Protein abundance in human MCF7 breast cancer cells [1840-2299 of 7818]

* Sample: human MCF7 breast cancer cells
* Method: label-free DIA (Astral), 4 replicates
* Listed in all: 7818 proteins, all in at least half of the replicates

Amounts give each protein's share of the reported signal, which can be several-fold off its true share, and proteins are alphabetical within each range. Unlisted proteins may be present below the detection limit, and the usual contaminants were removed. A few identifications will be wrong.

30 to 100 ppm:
gene	protein
ABHD14B	Putative protein-lysine deacylase ABHD14B
ABI1	Abl interactor 1
ACAA1	3-ketoacyl-CoA thiolase, peroxisomal
ACACA	Acetyl-CoA carboxylase 1
ACBD3	Golgi resident protein GCP60
ACOT1	Acyl-coenzyme A thioesterase 1
ACTN2	Alpha-actinin-2
ADSL	Adenylosuccinate lyase
AGK	Acylglycerol kinase, mitochondrial
AIFM2	Ferroptosis suppressor protein 1
AK1	Adenylate kinase isoenzyme 1
AKAP8	A-kinase anchor protein 8
AKT1S1	Proline-rich AKT1 substrate 1
ALDH1B1	Aldehyde dehydrogenase X, mitochondrial
ALKBH5	RNA demethylase ALKBH5
AP1M2	AP-1 complex subunit mu-2
AP3M1	AP-3 complex subunit mu-1
APOD	Apolipoprotein D
AQR	RNA helicase aquarius
ARFGAP2	ADP-ribosylation factor GTPase-activating protein 2
ARFIP1	Arfaptin-1
ARID2	AT-rich interactive domain-containing protein 2
ATP13A1	Endoplasmic reticulum transmembrane helix translocase
ATP6AP2	Renin receptor
ATP6V0A1	V-type proton ATPase 116 kDa subunit a 1
ATP6V1B2	V-type proton ATPase subunit B, brain isoform
ATRX	Transcriptional regulator ATRX
ATXN7L3B	Ataxin-7-like protein 3B
BAZ1A	Bromodomain adjacent to zinc finger domain protein 1A
BAZ1B	Tyrosine-protein kinase BAZ1B
BCAS1	Breast carcinoma-amplified sequence 1
BCCIP	BRCA2 and CDKN1A-interacting protein
BMS1	Ribosome biogenesis protein BMS1 homolog
BOLA1	BolA-like protein 1
BROX	BRO1 domain-containing protein BROX
BSG	Basigin
CAB39L	Calcium-binding protein 39-like
CACNA1E	Voltage-dependent R-type calcium channel subunit alpha-1E
CARS1	Cysteine--tRNA ligase, cytoplasmic
CC2D1A	Coiled-coil and C2 domain-containing protein 1A
CCDC43	Coiled-coil domain-containing protein 43
CD151	CD151 antigen
CDC23	Cell division cycle protein 23 homolog
CDC34	Ubiquitin-conjugating enzyme E2 R1
CDC42BPB	Serine/threonine-protein kinase MRCK beta
CDC73	Parafibromin
CDK11A/CDK11B	Cyclin-dependent kinase 11A
CDK2	Cyclin-dependent kinase 2
CDK5	Cyclin-dependent kinase 5
CFAP36	Cilia- and flagella-associated protein 36
CFDP1	Craniofacial development protein 1
CHMP2B	Charged multivesicular body protein 2b
CHP1	Calcineurin B homologous protein 1
CIAPIN1	Anamorsin
CLN6	Ceroid-lipofuscinosis neuronal protein 6
CLPB	Mitochondrial disaggregase
CLPX	ATP-dependent clpX-like chaperone, mitochondrial
CNN2	Calponin-2
CNOT1	CCR4-NOT transcription complex subunit 1
CNPY3	Protein canopy homolog 3
COA3	Cytochrome c oxidase assembly factor 3 homolog, mitochondrial
COG4	Conserved oligomeric Golgi complex subunit 4
COG5	Conserved oligomeric Golgi complex subunit 5
COIL	Coilin
COLGALT1	Procollagen galactosyltransferase 1
COPS7A	COP9 signalosome complex subunit 7a
CORO7	Coronin-7
COX20	Cytochrome c oxidase assembly protein COX20, mitochondrial
COX7A2L	Cytochrome c oxidase subunit 7A2-like, mitochondrial
COX7C	Cytochrome c oxidase subunit 7C, mitochondrial
CPSF1	Cleavage and polyadenylation specificity factor subunit 1
CPSF3	Cleavage and polyadenylation specificity factor subunit 3
CPSF7	Cleavage and polyadenylation specificity factor subunit 7
CRKL	Crk-like protein
CRNKL1	Crooked neck-like protein 1
CSNK1D/CSNK1E	Casein kinase I isoform delta
CSNK2A1	Casein kinase II subunit alpha
CSNK2A2	Casein kinase II subunit alpha'
CSTF2	Cleavage stimulation factor subunit 2
CSTF3	Cleavage stimulation factor subunit 3
CTNNBL1	Beta-catenin-like protein 1
CTPS2	CTP synthase 2
CTSB	Cathepsin B
CUL4B	Cullin-4B
CWC15	Spliceosome-associated protein CWC15 homolog
CYB5B	Cytochrome b5 type B
CYBC1	Cytochrome b-245 chaperone 1
CYFIP1	Cytoplasmic FMR1-interacting protein 1
DAGLB	Diacylglycerol lipase-beta
DALRD3	DALR anticodon-binding domain-containing protein 3
DAP3	Small ribosomal subunit protein mS29
DCAF11	DDB1- and CUL4-associated factor 11
DCUN1D1	DCN1-like protein 1
DDI2	Protein DDI1 homolog 2
DDX24	ATP-dependent RNA helicase DDX24
DDX47	Probable ATP-dependent RNA helicase DDX47
DDX54	ATP-dependent RNA helicase DDX54
DDX56	Probable ATP-dependent RNA helicase DDX56
DHFR	Dihydrofolate reductase
DHX35	Probable ATP-dependent RNA helicase DHX35
DIP2B	Disco-interacting protein 2 homolog B
DLG5	Disks large homolog 5
DNAJA3	DnaJ homolog subfamily A member 3, mitochondrial
DNAJC2	DnaJ homolog subfamily C member 2
DNLZ	DNL-type zinc finger protein
DPP9	Dipeptidyl peptidase 9
DSG2	Desmoglein-2
DTD1	D-aminoacyl-tRNA deacylase 1
DYNLL1	Dynein light chain 1, cytoplasmic
DYNLT3	Dynein light chain Tctex-type 3
ECPAS	Proteasome adapter and scaffold protein ECM29
EEA1	Early endosome antigen 1
EIF2B5	Translation initiation factor eIF2B subunit epsilon
ELP2	Elongator complex protein 2
EMC1	ER membrane protein complex subunit 1
EMC4	ER membrane protein complex subunit 4
EMC8	ER membrane protein complex subunit 8
ENAH	Protein enabled homolog
ENO2	Gamma-enolase
EPB41L2	Band 4.1-like protein 2
EPB41L5	Band 4.1-like protein 5
ERI3	ERI1 exoribonuclease 3
ESYT2	Extended synaptotagmin-2
EVPL	Envoplakin
EXOC4	Exocyst complex component 4
EXOSC4	Exosome complex component RRP41
EXOSC6	Exosome complex component MTR3
EXOSC7	Exosome complex component RRP42
EXOSC9	Exosome complex component RRP45
FADS2	Acyl-CoA 6-desaturase
FAH	Fumarylacetoacetase
FAM3C	Protein FAM3C
FAM98A	Protein FAM98A
FERMT2	Fermitin family homolog 2
FHIP2A	FHF complex subunit HOOK interacting protein 2A
FKBP5	Peptidyl-prolyl cis-trans isomerase FKBP5
FOXK1	Forkhead box protein K1
FSCN1	Fascin
FXR2	RNA-binding protein FXR2
GALE	UDP-glucose 4-epimerase
GALNT7	N-acetylgalactosaminyltransferase 7
GAN	Gigaxonin
GCSH	Glycine cleavage system H protein, mitochondrial
GMPR2	GMP reductase 2
GNL3	Guanine nucleotide-binding protein-like 3
GNL3L	Guanine nucleotide-binding protein-like 3-like protein
GOLGA2	Golgin subfamily A member 2
GOLGA4	Golgin subfamily A member 4
GOLPH3	Golgi phosphoprotein 3
GPHN	Gephyrin
GRIPAP1	GRIP1-associated protein 1
GSK3A	Glycogen synthase kinase-3 alpha
GTF3C4	General transcription factor 3C polypeptide 4
GTF3C5	General transcription factor 3C polypeptide 5
H2BC12L	Histone H2B type F-S
HAX1	HCLS1-associated protein X-1
HBS1L	HBS1-like protein
HDHD5	Haloacid dehalogenase-like hydrolase domain-containing 5
HEXA	Beta-hexosaminidase subunit alpha
HIBADH	3-hydroxyisobutyrate dehydrogenase, mitochondrial
HINT2	Adenosine 5'-monophosphoramidase HINT2
HIP1R	Huntingtin-interacting protein 1-related protein
HMBS	Porphobilinogen deaminase
HMGN4	High mobility group nucleosome-binding domain-containing protein 4
HNRNPCL1/HNRNPCL3/HNRNPCL4	Heterogeneous nuclear ribonucleoprotein C-like 1
HOOK1	Protein Hook homolog 1
HSD17B12	Very-long-chain 3-oxoacyl-CoA reductase
IGSF3	Immunoglobulin superfamily member 3
IK	Protein Red
ILK	Scaffold protein ILK
ILKAP	Integrin-linked kinase-associated serine/threonine phosphatase 2C
ILVBL	2-hydroxyacyl-CoA lyase 2
IMPDH1	Inosine-5'-monophosphate dehydrogenase 1
INTS3	Integrator complex subunit 3
IPO9	Importin-9
IRGQ	Immunity-related GTPase family Q protein
ITGA2	Integrin alpha-2
ITGB4	Integrin beta-4
KIF2A	Kinesin-like protein KIF2A
KIFBP	KIF-binding protein
KPNA1	Importin subunit alpha-5
KPNA6	Importin subunit alpha-7
KRAS	GTPase KRas
KRR1	KRR1 small subunit processome component homolog
KYNU	Kynureninase
LACTB2	Endoribonuclease LACTB2
LAMTOR3	Ragulator complex protein LAMTOR3
LANCL1	Glutathione S-transferase LANCL1
LARP4B	La-related protein 4B
LEMD2	LEM domain-containing protein 2
LIN7A/LIN7C	Protein lin-7 homolog A
LRATD2	Protein LRATD2
LSM2	U6 snRNA-associated Sm-like protein LSm2
LSM7	U6 snRNA-associated Sm-like protein LSm7
LUC7L	Putative RNA-binding protein Luc7-like 1
LZIC	Protein LZIC
MACO1	Macoilin
MAPKAPK5	MAP kinase-activated protein kinase 5
MAT2B	Methionine adenosyltransferase 2 subunit beta
MBD3	Methyl-CpG-binding domain protein 3
MCCC1	Methylcrotonoyl-CoA carboxylase subunit alpha, mitochondrial
MED6	Mediator of RNA polymerase II transcription subunit 6
METTL26	Methyltransferase-like 26
MISP	Mitotic interactor and substrate of PLK1
MLEC	Malectin
MLPH	Melanophilin
MMGT1	ER membrane protein complex subunit 5
MMS19	MMS19 nucleotide excision repair protein homolog
MMTAG2	Multiple myeloma tumor-associated protein 2
MOB4	MOB-like protein phocein
MORF4L2	Mortality factor 4-like protein 2
MOV10	Helicase MOV-10
MRI1	Methylthioribose-1-phosphate isomerase
MRPL1	Large ribosomal subunit protein uL1m
MRPL16	Large ribosomal subunit protein uL16m
MRPL19	Large ribosomal subunit protein bL19m
MRPL21	Large ribosomal subunit protein bL21m
MRPL22	Large ribosomal subunit protein uL22m
MRPL24	Large ribosomal subunit protein uL24m
MRPL27	Large ribosomal subunit protein bL27m
MRPL41	Large ribosomal subunit protein mL41
MRPL44	Large ribosomal subunit protein mL44
MRPL46	Large ribosomal subunit protein mL46
MRPL47	Large ribosomal subunit protein uL29m
MRPL49	Large ribosomal subunit protein mL49
MRPL55	Large ribosomal subunit protein mL55
MRPS11	Small ribosomal subunit protein uS11m
MRPS14	Small ribosomal subunit protein uS14m
MRPS18C	Small ribosomal subunit protein bS18m
MRPS24	Small ribosomal subunit protein uS3m
MRPS34	Small ribosomal subunit protein mS34
MT-ND2	NADH-ubiquinone oxidoreductase chain 2
MTHFD1L	Monofunctional C1-tetrahydrofolate synthase, mitochondrial
MTPN	Myotrophin
MTX1	Metaxin-1
MVP	Major vault protein
MYL3/MYL1	Myosin light chain 3
MYO1D	Unconventional myosin-Id
NCAPG	Condensin complex subunit 3
NCAPH	Condensin complex subunit 2
NCDN	Neurochondrin
NCLN	BOS complex subunit NCLN
NCOA5	Nuclear receptor coactivator 5
NDUFA5	NADH dehydrogenase [ubiquinone] 1 alpha subcomplex subunit 5
NDUFA8	NADH dehydrogenase [ubiquinone] 1 alpha subcomplex subunit 8
NDUFA9	NADH dehydrogenase [ubiquinone] 1 alpha subcomplex subunit 9, mitochondrial
NDUFB4	NADH dehydrogenase [ubiquinone] 1 beta subcomplex subunit 4
NDUFC2	NADH dehydrogenase [ubiquinone] 1 subunit C2
NDUFS4	NADH dehydrogenase [ubiquinone] iron-sulfur protein 4, mitochondrial
NDUFS7	NADH dehydrogenase [ubiquinone] iron-sulfur protein 7, mitochondrial
NDUFS8	NADH dehydrogenase [ubiquinone] iron-sulfur protein 8, mitochondrial
NDUFV3	NADH dehydrogenase [ubiquinone] flavoprotein 3, mitochondrial
NELFB	Negative elongation factor B
NFU1	NFU1 iron-sulfur cluster scaffold homolog, mitochondrial
NGDN	Neuroguidin
NIFK	MKI67 FHA domain-interacting nucleolar phosphoprotein
NOC4L	Nucleolar complex protein 4 homolog
NOL7	U3 small nucleolar RNA-associated protein NOL7
NOP10	H/ACA ribonucleoprotein complex subunit 3
NOTCH3	Neurogenic locus notch homolog protein 3
NPC2	NPC intracellular cholesterol transporter 2
NR2C2AP	Nuclear receptor 2C2-associated protein
NR2F2/NR2F1	COUP transcription factor 2
NTMT1	N-terminal Xaa-Pro-Lys N-methyltransferase 1
NUDCD2	NudC domain-containing protein 2
NUDT14	Uridine diphosphate glucose pyrophosphatase NUDT14
NUDT16L1	Tudor-interacting repair regulator protein
NUP133	Nuclear pore complex protein Nup133
NUP205	Nuclear pore complex protein Nup205
NUP214	Nuclear pore complex protein Nup214
NUP50	Nuclear pore complex protein Nup50
NXF1	Nuclear RNA export factor 1
OCIAD1	OCIA domain-containing protein 1
OGA	Protein O-GlcNAcase
OS9	Protein OS-9
OSBP	Oxysterol-binding protein 1
OSTF1	Osteoclast-stimulating factor 1
OXSR1	Serine/threonine-protein kinase OSR1
P4HA1	Prolyl 4-hydroxylase subunit alpha-1
PACSIN2	Protein kinase C and casein kinase substrate in neurons protein 2
PAF1	RNA polymerase II-associated factor 1 homolog
PAK4	Serine/threonine-protein kinase PAK 4
PATJ	InaD-like protein
PC	Pyruvate carboxylase, mitochondrial
PCYT2	Ethanolamine-phosphate cytidylyltransferase
PDLIM7	PDZ and LIM domain protein 7
PDS5A	Sister chromatid cohesion protein PDS5 homolog A
PEF1	Peflin
PELP1	Proline-, glutamic acid- and leucine-rich protein 1
PHIP	PH-interacting protein
PIN1	Peptidyl-prolyl cis-trans isomerase NIMA-interacting 1
PLAA	Phospholipase A-2-activating protein
PLCH1	1-phosphatidylinositol 4,5-bisphosphate phosphodiesterase eta-1
PLPBP	Pyridoxal phosphate homeostasis protein
PNKD	Probable thioesterase PNKD
PNPT1	Polyribonucleotide nucleotidyltransferase 1, mitochondrial
PODXL	Podocalyxin
POLR2B	DNA-directed RNA polymerase II subunit RPB2
POLR2C	DNA-directed RNA polymerase II subunit RPB3
POLR2E	DNA-directed RNA polymerases I, II, and III subunit RPABC1
POLR2L	DNA-directed RNA polymerases I, II, and III subunit RPABC5
POP1	Ribonucleases P/MRP protein subunit POP1
PPIH	Peptidyl-prolyl cis-trans isomerase H
PPME1	Protein phosphatase methylesterase 1
PPP1R13L	RelA-associated inhibitor
PPP1R2/PPP1R2B	Protein phosphatase inhibitor 2
PPP2R5D	Serine/threonine-protein phosphatase 2A 56 kDa regulatory subunit delta isoform
PPP2R5E	Serine/threonine-protein phosphatase 2A 56 kDa regulatory subunit epsilon isoform
PPP3R1	Calcineurin subunit B type 1
PPP4R3A	Serine/threonine-protein phosphatase 4 regulatory subunit 3A
PPP6R3	Serine/threonine-protein phosphatase 6 regulatory subunit 3
PPT1	Palmitoyl-protein thioesterase 1
PREB	Guanine nucleotide-exchange factor SEC12
PRKRA	Interferon-inducible double-stranded RNA-dependent protein kinase activator A
PRMT6	Protein arginine N-methyltransferase 6
PRP4K	Serine/threonine-protein kinase PRP4 homolog
PSMG1	Proteasome assembly chaperone 1
PSPH	Phosphoserine phosphatase
PTBP3	Polypyrimidine tract-binding protein 3
PTCD3	Small ribosomal subunit protein mS39
PTP4A2	Protein tyrosine phosphatase type IVA 2
PTPN23	Tyrosine-protein phosphatase non-receptor type 23
PTTG1IP	Pituitary tumor-transforming gene 1 protein-interacting protein
PUM3	Pumilio homolog 3
PURB	Transcriptional regulator protein Pur-beta
PUS1	Pseudouridylate synthase 1 homolog
PYGM	Glycogen phosphorylase, muscle form
QKI	KH domain-containing RNA-binding protein QKI
QNG1	Queuosine 5'-phosphate N-glycosylase/hydrolase
RABL6	Rab-like protein 6
RAD21	Double-strand-break repair protein rad21 homolog
RAD50	DNA repair protein RAD50
RANBP2	E3 SUMO-protein ligase RanBP2
RANBP6	Ran-binding protein 6
RAP1GDS1	Rap1 GTPase-GDP dissociation stimulator 1
RAP2B	Ras-related protein Rap-2b
RBBP6	E3 ubiquitin-protein ligase RBBP6
RBM10	RNA-binding protein 10
RBM12	RNA-binding protein 12
RBM22	Pre-mRNA-splicing factor RBM22
RBM28	RNA-binding protein 28
RECQL	ATP-dependent DNA helicase Q1
RER1	Protein RER1
RFC2	Replication factor C subunit 2
RHOG	Rho-related GTP-binding protein RhoG
RMDN3	Regulator of microtubule dynamics protein 3
RNMT	mRNA cap guanine-N(7) methyltransferase
ROCK2	Rho-associated protein kinase 2
RPIA	Ribose-5-phosphate isomerase
RPL36A	Large ribosomal subunit protein eL42
RPL39/RPL39P5	Large ribosomal subunit protein eL39
RPRD1B	Regulation of nuclear pre-mRNA domain-containing protein 1B
RPS27A	Ubiquitin-ribosomal protein eS31 fusion protein
RUFY1	RUN and FYVE domain-containing protein 1
SAFB2	Scaffold attachment factor B2
SAP30BP	SAP30-binding protein
SCAF4	SR-related and CTD-associated factor 4
SCAMP1	Secretory carrier-associated membrane protein 1
SCO1	Protein SCO1 homolog, mitochondrial
SDF2	Stromal cell-derived factor 2
SDF4	45 kDa calcium-binding protein
SEC16A	Protein transport protein Sec16A
SELENBP1	Methanethiol oxidase
SERINC5	Serine incorporator 5
SERPINB1	Leukocyte elastase inhibitor
SF3B4	Splicing factor 3B subunit 4
SGTA	Small glutamine-rich tetratricopeptide repeat-containing protein alpha
SHMT1	Serine hydroxymethyltransferase, cytosolic
SKIC8	Superkiller complex protein 8
SLC12A2	Solute carrier family 12 member 2
SLC25A29	Mitochondrial basic amino acids transporter
SLC35F6	Solute carrier family 35 member F6
SLC7A1	High affinity cationic amino acid transporter 1
SMARCD2	SWI/SNF-related matrix-associated actin-dependent regulator of chromatin subfamily D member 2
SMARCE1	SWI/SNF-related matrix-associated actin-dependent regulator of chromatin subfamily E member 1
SMNDC1	Survival of motor neuron-related-splicing factor 30
SNRPF	Small nuclear ribonucleoprotein F
SNW1	SNW domain-containing protein 1
SOD2	Superoxide dismutase [Mn], mitochondrial
SON	Protein SON
SPOUT1	28S rRNA (uridine-N(3))-methyltransferase
SPTLC2	Serine palmitoyltransferase 2
SRSF5	Serine/arginine-rich splicing factor 5
STAG2	Cohesin subunit SA-2
STK26	Serine/threonine-protein kinase 26
STX12	Syntaxin-12
STX16	Syntaxin-16
STX4	Syntaxin-4
STXBP2	Syntaxin-binding protein 2
SUPT5H	Transcription elongation factor SPT5
SUPT6H	Transcription elongation factor SPT6
TANC2	Protein TANC2
TBC1D15	TBC1 domain family member 15
TBCC	Tubulin-specific chaperone C
TBCE	Tubulin-specific chaperone E
TBL3	Transducin beta-like protein 3
TCAF1	TRPM8 channel-associated factor 1
TCF25	Ribosome quality control complex subunit TCF25
TFAP2C	Transcription factor AP-2 gamma
THBS1	Thrombospondin-1
THG1L	Probable tRNA(His) guanylyltransferase
THOC2	THO complex subunit 2
THUMPD1	THUMP domain-containing protein 1
TIMM17B	Mitochondrial import inner membrane translocase subunit Tim17-B
TIPRL	TIP41-like protein
TJP2	Tight junction protein 2
TLN2	Talin-2
TM9SF1	Transmembrane 9 superfamily member 1
TMA16	Translation machinery-associated protein 16
TMEM214	Transmembrane protein 214
TMEM268	Transmembrane protein 268
TMEM87A	Transmembrane protein 87A
TMT1B	Thiol S-methyltransferase TMT1B
TMX3	Protein disulfide-isomerase TMX3
TOR1A	Torsin-1A
TOR1AIP1	Torsin-1A-interacting protein 1
TP53I11	Tumor protein p53-inducible protein 11
TRIP6	Thyroid receptor-interacting protein 6
TRNT1	CCA tRNA nucleotidyltransferase 1, mitochondrial
TSNAX	Translin-associated protein X
TTLL12	Tubulin--tyrosine ligase-like protein 12
TXLNA	Alpha-taxilin
TXN2	Thioredoxin, mitochondrial
TXNRD2	Thioredoxin reductase 2, mitochondrial
UACA	Uveal autoantigen with coiled-coil domains and ankyrin repeats
UBA6	Ubiquitin-like modifier-activating enzyme 6
UBE2O	(E3-independent) E2 ubiquitin-conjugating enzyme
UBE4A	Ubiquitin conjugation factor E4 A
UBR7	Putative E3 ubiquitin-protein ligase UBR7
UCHL3	Ubiquitin carboxyl-terminal hydrolase isozyme L3
UCHL5	Ubiquitin carboxyl-terminal hydrolase isozyme L5
USP10	Ubiquitin carboxyl-terminal hydrolase 10
USP14	Ubiquitin carboxyl-terminal hydrolase 14
USP15	Ubiquitin carboxyl-terminal hydrolase 15
USP39	Ubiquitin carboxyl-terminal hydrolase 39
USP8	Ubiquitin carboxyl-terminal hydrolase 8
UTP15	U3 small nucleolar RNA-associated protein 15 homolog
UTP18	U3 small nucleolar RNA-associated protein 18 homolog
UTP3	Something about silencing protein 10
VAMP7	Vesicle-associated membrane protein 7
VANGL1	Vang-like protein 1
VKORC1	Vitamin K epoxide reductase complex subunit 1
VKORC1L1	Vitamin K epoxide reductase complex subunit 1-like protein 1
VPS4B	Vacuolar protein sorting-associated protein 4B
VTI1B	Vesicle transport through interaction with t-SNAREs homolog 1B
WAPL	Wings apart-like protein homolog
WASHC5	WASH complex subunit 5
WDR3	WD repeat-containing protein 3
WDR82	WD repeat-containing protein 82
WFS1	Wolframin
XPNPEP1	Xaa-Pro aminopeptidase 1
XRCC1	DNA repair protein XRCC1
YTHDC1	YTH domain-containing protein 1
YTHDF1	YTH domain-containing family protein 1
ZC3HAV1	Zinc finger CCCH-type antiviral protein 1
ZFR	Zinc finger RNA-binding protein
ZGPAT	Zinc finger CCCH-type with G patch domain-containing protein
ZMAT2	Zinc finger matrin-type protein 2
ZNF217	Zinc finger protein 217
ZYX	Zyxin